# Fxr1 RNA-binding protein FXR1, Rattus norvegicus [Q5XI81]

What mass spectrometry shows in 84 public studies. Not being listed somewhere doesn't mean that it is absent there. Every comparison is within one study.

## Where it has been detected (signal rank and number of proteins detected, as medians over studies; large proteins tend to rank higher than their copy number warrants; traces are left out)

* atrial cardiomyocytes | no. 380 of 4400 (1 study)
* testis | no. 360 of 3000 (4 studies, 210 to 530)
* primitive heart tube | no. 570 of 7100 (1 study)
* heart primordium | no. 600 of 7200 (1 study)
* INS-1 832/13 cells | no. 500 of 3200 (1 study)
* skeletal muscle | no. 460 of 2600 (2 studies, 440 to 480)
* R28 cells | no. 630 of 4200 (1 study)
* NR8383 cells | no. 690 of 3600 (2 studies, 680 to 700)
* INS-1E cells | no. 990 of 6300 (2 studies, 680 to 1300)
* cardiomyocytes | no. 780 of 3500 (4 studies, 390 to 1200)
* oligodendrocyte precursor cells | no. 800 of 3400 (1 study)
* cerebellum molecular layer | no. 990 of 5100 (1 study)
* ependymal cells | no. 470 of 1100 (1 study)
* left ventricle | no. 1000 of 5400 (1 study)
* astrocytes | no. 860 of 3700 (1 study)
* cerebellar white matter | no. 1000 of 4900 (1 study)
* right ventricle | no. 1100 of 5300 (1 study)
* plantaris muscle | no. 500 of 1100 (1 study)
* heart | no. 960 of 4000 (11 studies, middle half 810 to 1200)
* right atrium | no. 1100 of 5700 (1 study)
* lung | no. 1100 of 5100 (3 studies, 1100 to 2000)
* C6 cells | no. 560 of 1300 (1 study)
* left atrium | no. 1200 of 5600 (1 study)
* cultured neuronal cells | no. 1300 of 6300 (1 study)
* neurointermediate lobe of pituitary | no. 1500 of 7400 (2 studies, 1100 to 1800)
* heart ventricle | no. 810 of 2100 (1 study)
* PC12 cells | no. 1100 of 3600 (3 studies, 780 to 1700)
* RCS cells | no. 1100 of 3400 (1 study)
* INS-1 cells | no. 1400 of 5000 (1 study)
* heart left ventricle | no. 1100 of 3300 (4 studies, 920 to 1300)
* muscle | no. 750 of 1400 (1 study)
* ovary | no. 980 of 2400 (1 study)
* hippocampus | no. 1500 of 5600 (5 studies, 1100 to 2400)
* cardiomyocyte-neuron co-culture | no. 1100 of 2500 (1 study)
* kidney | no. 1500 of 5100 (5 studies, 1200 to 3400)
* medial amygdala | no. 1600 of 4500 (1 study)
* cortical neurons | no. 1700 of 4700 (1 study)
* spleen | no. 1300 of 2600 (1 study)
* submandibular gland | no. 1700 of 4700 (1 study)
* lateral septum | no. 1600 of 3800 (1 study)
* spermatids | no. 1700 of 4200 (1 study)
* medial prefrontal cortex | no. 1800 of 4500 (1 study)
* trigeminal ganglion | no. 1900 of 4800 (1 study)
* cardiac fibroblasts | no. 1500 of 2800 (1 study)
* bone marrow mesenchymal stromal cells | no. 2400 of 7300 (1 study)
* spinal cord | no. 2200 of 5500 (4 studies, 1700 to 2500)
* thymus | no. 1900 of 3800 (1 study)
* spermatocytes | no. 2100 of 4300 (1 study)
* brain | no. 1800 of 3000 (6 studies, 1300 to 2500)
* nucleus accumbens | no. 2500 of 5900 (2 studies, 2400 to 2600)
* glomerulus | no. 2600 of 6200 (1 study)
* liver | no. 2000 of 3500 (10 studies, middle half 1600 to 2200)
* frontal cortex | no. 2900 of 6700 (1 study)
* prostate | no. 2200 of 3900 (1 study)
* kidney tubules | no. 2800 of 5900 (1 study)

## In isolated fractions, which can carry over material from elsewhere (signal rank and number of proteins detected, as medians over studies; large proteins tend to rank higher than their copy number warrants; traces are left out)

* INS-1E cells, nucleus | no. 350 of 9300 (1 study)
* INS-1E cells, membranes | no. 570 of 9300 (1 study)
* spermatids, manchette | no. 340 of 1700 (1 study)
* L6 myoblasts, membranes | no. 710 of 6200 (1 study)
* INS-1E cells, cytoplasm | no. 1700 of 6800 (1 study)

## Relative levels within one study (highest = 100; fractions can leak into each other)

* testis 100, skeletal muscle 53, heart 22, lung 14, down to liver 7
* testis 100, skeletal muscle 57, kidney 18, lung 17
* fractions of INS-1E cells: nucleus 100, membranes 33, whole 27, cytoplasm 11

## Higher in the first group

* 1 day of differentiation vs undifferentiated myoblasts [membrane-enriched fraction of rat L6 myoblast cell line differentiated into myotubes]: 1.6-fold (n=3)
* 3 days of differentiation vs undifferentiated myoblasts [membrane-enriched fraction of rat L6 myoblast cell line differentiated into myotubes]: 1.8-fold (n=3)
* 7-day myotubes vs undifferentiated myoblasts [membrane-enriched fraction of rat L6 myoblast cell line differentiated into myotubes]: 2-fold (n=3)
* Tbx18 transduction vs GFP transduction [neonatal rat ventricular myocytes in culture]: 1.3-fold (n=5)

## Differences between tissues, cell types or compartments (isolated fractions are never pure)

* cytoplasm vs total lysate [Rattus norvegicus INS-1E cells]: 3.6-fold lower (n=3)
* nucleus vs total lysate [Rattus norvegicus INS-1E cells]: 3.5-fold higher (n=3)
* skeletal muscle vs liver, both fresh frozen [Rattus norvegicus]: 3.1-fold higher (n=4)
* skeletal muscle vs heart [Rattus norvegicus]: 2.9-fold higher (n=8, technical repeats)
* leg muscle vs kidney [Rattus norvegicus]: 3.5-fold higher (n=4)
* testis vs liver, both fresh frozen [Rattus norvegicus]: 7.9-fold higher (n=4)
* testis vs kidney [Rattus norvegicus]: 5.7-fold higher (n=4)
* testis vs liver [Rattus norvegicus]: 7-fold higher (n=3)

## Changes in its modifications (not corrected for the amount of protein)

* S404 phosphorylation (Q5XI81): DNP vs untreated [differentiated rat L6 myotubes]: 2-fold higher (n=4)
* S405 phosphorylation (Q5XI81): thapsigargin vs untreated [differentiated rat L6 myotubes]: 2.1-fold lower (n=4)
* S477 and/or S479 phosphorylation (Q5XI81): hyperosmotic stress vs untreated [differentiated rat L6 myotubes]: 10-fold lower (n=3)
* T398 phosphorylation (Q5XI81): hyperosmotic stress vs untreated [differentiated rat L6 myotubes]: 12-fold higher (n=3)
* T402 phosphorylation (Q5XI81): aripiprazole vs untreated [differentiated rat L6 myotubes]: quantified only in aripiprazole (n=4)